## Canis lupus Fibromodulin (FMOD)

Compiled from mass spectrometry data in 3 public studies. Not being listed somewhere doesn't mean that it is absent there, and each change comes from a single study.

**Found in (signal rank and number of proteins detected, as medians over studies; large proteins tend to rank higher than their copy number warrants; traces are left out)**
bone [rank 28 of 110 (1 study)]
mammary tumor [rank 490 of 2000 (1 study)]
cerebrospinal fluid [rank 370 of 1000 (1 study)]

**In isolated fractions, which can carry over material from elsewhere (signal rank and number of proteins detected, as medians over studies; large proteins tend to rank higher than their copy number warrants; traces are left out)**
cerebrospinal fluid, SEC fraction 5 [rank 220 of 1200 (1 study)]
cerebrospinal fluid, depleted of abundant proteins [rank 300 of 1100 (1 study)]

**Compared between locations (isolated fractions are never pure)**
pooled cerebrospinal fluid from dogs; SEC fraction 3 vs SEC fraction 5: 9.6-fold lower (n=3)